Ribonucleoprotein PTB-binding 1 (I79_005885) in Cricetulus griseus [G3H6D0]

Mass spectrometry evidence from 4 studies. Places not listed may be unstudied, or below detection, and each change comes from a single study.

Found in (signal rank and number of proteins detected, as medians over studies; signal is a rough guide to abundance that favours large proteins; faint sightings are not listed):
* CHO-K1GS cells  no. 930 of 4700 (1 study)
* CHO-K1 cells  no. 1300 of 4400 (3 studies, 860 to 1300)

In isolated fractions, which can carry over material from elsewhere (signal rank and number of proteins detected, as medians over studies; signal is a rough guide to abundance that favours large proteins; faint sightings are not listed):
* CHO cells, subcellular fractions pooled  no. 1300 of 4600 (1 study)